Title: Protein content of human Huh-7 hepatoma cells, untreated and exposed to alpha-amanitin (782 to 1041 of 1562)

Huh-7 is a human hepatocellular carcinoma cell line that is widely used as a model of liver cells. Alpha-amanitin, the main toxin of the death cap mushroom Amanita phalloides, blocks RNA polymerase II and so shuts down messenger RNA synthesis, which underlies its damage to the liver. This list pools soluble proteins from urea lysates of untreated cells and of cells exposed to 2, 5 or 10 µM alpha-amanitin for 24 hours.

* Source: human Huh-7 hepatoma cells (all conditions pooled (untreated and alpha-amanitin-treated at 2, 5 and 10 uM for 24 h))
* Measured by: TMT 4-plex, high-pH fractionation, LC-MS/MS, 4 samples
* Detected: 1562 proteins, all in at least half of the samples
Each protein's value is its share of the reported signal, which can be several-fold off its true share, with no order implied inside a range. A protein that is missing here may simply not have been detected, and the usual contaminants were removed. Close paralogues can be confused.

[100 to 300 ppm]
* ACAT1
* ACTR1A/ACTR1B
* ADAR
* AHCYL1/AHCYL2
* AK3
* ALDH2
* ALDH7A1
* AP1M1
* AP2A1
* API5
* ARFGAP2
* ARHGDIA
* ARMT1
* ARPC1B
* ARPC3
* ATP2B1
* ATP6V1C1
* BAG6
* BAZ1B
* BCAT2
* BCLAF1
* BID
* BLMH
* BLVRB
* BOLA2
* BSG
* C1QBP
* CAD
* CARHSP1
* CARS1
* CBX3
* CCAR1
* CCAR2
* CCDC124
* CD47
* CD59
* CGGBP1
* CHCHD2/CHCHD2P9
* CHCHD3
* CHMP4A
* CIAO2B
* CLU
* CNBP
* CNOT1
* COTL1
* COX5A
* COX7A2
* COX7C
* CRIP1
* CRK
* CTPS1
* CTSC
* CUL4A/CUL4B
* CYP51A1
* DAD1
* DBNL
* DCTN3
* DDX18
* DDX46
* DDX6
* DENR
* DHRS7
* DKC1
* DLST
* DUSP9
* DYNC1LI1
* EEF1E1
* EIF3J
* EIF5B
* ELOB
* EML4
* EPHX1
* ERLEC1
* ESD
* EWSR1
* FARSB
* FLOT2
* FUS
* GAA
* GART
* GFUS
* GLDC
* GLG1
* GNAS
* GNB2
* GNPDA1
* GPD2
* GRB2
* GSTM3
* H2AZ2/H2AZ1
* HAT1
* HCFC1
* HDAC1
* HGD
* HM13
* HMGB2
* HNRNPR
* HSD17B10
* HSPA4L
* HTATSF1
* HUWE1
* IARS1
* IDH3A
* IQGAP1
* IST1
* ITGA6
* JPT1
* JPT2
* KDM1A
* L1RE1
* LARS1
* LIN7C/LIN7B/LIN7A
* LMAN1
* LONP1
* LRPAP1
* LYPLA1
* LYPLA2
* MBNL1
* METAP1
* MGST1
* MLEC
* MPST
* MRTO4
* MT-CO2
* MTDH
* MTX1
* MVD
* MYO1B
* MYO1C
* NAPRT
* NARS1
* NAXE
* NCEH1
* NCOA5
* NDUFS1
* NOMO1/NOMO3/NOMO2
* NOP2
* NOP58
* NPEPPS
* NUFIP2
* NUMA1
* NUP205
* NUP50
* NUP98
* OAT
* OGT
* OSBP
* P3H1
* P4HA1
* PALM2AKAP2
* PAWR
* PBK
* PCMT1
* PCYOX1
* PCYT2
* PDHB
* PDLIM5
* PES1
* PFDN2
* PFDN6
* PFN2
* PGAM5
* PGLS
* PGRMC1
* PGRMC2
* PHF5A
* PIP4K2C
* PLD3
* PLOD1
* PLOD3
* PMPCA
* PMPCB
* PON2
* PPM1F
* PPP2CB
* PPP6C
* PREP
* PRKACB/PRKACA
* PRKAR1A
* PRKAR2A
* PRPF40A
* PRPS1
* PSMA2
* PSMB3
* PSMD4
* PSMD8
* PSME3
* PUF60
* QPRT
* RAB14
* RBM39
* RCC2
* RIC8A
* RNPEP
* RPL21
* RPL30
* RPL38
* RPS23
* RPS26/RPS26P11
* RPS29
* RRM1
* S100A13
* SCAMP3
* SCARB1
* SEC24A
* SEC24C
* SEC24D
* SET/SETSIP
* SF3A3
* SF3B2
* SHTN1
* SLC25A11
* SLC7A5
* SMAP
* SMARCA4
* SMARCA5
* SMC1A
* SMC2
* SNAP23
* SNRPA
* SNRPD2
* SNRPF
* SNRPN/SNRPB
* SNU13
* SNX1
* SPR
* SRP68
* SRP72
* SRPRA
* SRPRB
* SRSF7
* SRSF9
* SSR1
* STAT1
* STAU1
* STOM
* STRN3
* SWAP70
* TCOF1
* TFG
* TM9SF3
* TMED10
* TMED2
* TMED5
* TMOD3
* TPD52
* TPD52L2
* TPT1
* TRIR
* TUBA4A
* TWF1
* USP5
* VBP1
* VPS29
* VPS35
* WARS1
* WDR77
* YBX1
* ZC3H15
* ZC3HAV1